## Sus scrofa GGCX (Gamma-glutamyl carboxylase) [A0A4X1W535]

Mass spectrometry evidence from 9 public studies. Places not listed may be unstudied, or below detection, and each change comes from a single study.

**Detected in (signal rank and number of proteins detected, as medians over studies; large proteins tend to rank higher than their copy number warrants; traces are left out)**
- artery; #680 of 2100 (1 study)
- liver; #1200 of 5600 (1 study)
- pancreas; #1800 of 6500 (2 studies, 1200 to 2400)
- pancreatic ductal organoids; #2000 of 8300 (1 study)
- IPEC-J2 cells; #1300 of 2000 (1 study)
- distal colon; #1800 of 3200 (1 study)
- anterior pituitary cells; #2600 of 6400 (1 study)
- proximal colon; #2100 of 3500 (1 study)
- pituitary gland; #3100 of 6400 (1 study)